# psp3 Subtilase-type proteinase psp3, Schizosaccharomyces pombe

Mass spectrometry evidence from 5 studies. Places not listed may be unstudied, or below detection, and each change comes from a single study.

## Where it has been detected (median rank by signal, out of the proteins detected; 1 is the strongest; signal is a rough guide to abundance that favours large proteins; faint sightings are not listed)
cultured cells	rank 920 of 2400 (3 studies, 800 to 1400)

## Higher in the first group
fission yeast p41-nmt1:slp1 cells grown in EMM | thiamine (3 h, slp1 repression) vs no thiamine (3 h) | 1.9-fold (n=4)
fission yeast p41-nmt1:slp1 cells grown in EMM | thiamine (4 h, slp1 repression) vs 0 h | 2.2-fold (n=4)
fission yeast p41-nmt1:slp1 cells grown in EMM | thiamine (5 h, slp1 repression) vs 0 h | 2.3-fold (n=4)
fission yeast p41-nmt1:slp1 cells grown in EMM | thiamine (6 h, slp1 repression) vs 0 h | 2.7-fold (n=4)
Schizosaccharomyces pombe whole-cell lysates | phosphate-free medium for 4 h vs before starvation | 1.5-fold
Schizosaccharomyces pombe whole-cell lysates | phosphate-free medium for 8 h vs before starvation | 2.1-fold
Schizosaccharomyces pombe whole-cell lysates | phosphate-free medium for 12 h vs before starvation | 2.4-fold
Schizosaccharomyces pombe whole-cell lysates | phosphate-free medium for 24 h vs before starvation | 3.4-fold
culture medium of Schizosaccharomyces pombe cells grown in defined synthetic medium for 12 h | phosphate starvation for 12 h vs phosphate-replete medium | 2.3-fold (n=3)